Danio rerio dock8 Dedicator of cytokinesis 8 [F1QJ79]

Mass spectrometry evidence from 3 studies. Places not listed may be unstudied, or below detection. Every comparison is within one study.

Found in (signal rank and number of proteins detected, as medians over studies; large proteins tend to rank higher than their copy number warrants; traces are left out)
larval trunk: rank 2800 of 6800 (1 study)
sperm: rank 2400 of 4700 (1 study)

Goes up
day 18 (early stationary phase) vs day 7 (mid-exponential phase), in zebrafish PAC2 embryonic cell line cultured cells: 2.3x (n=3)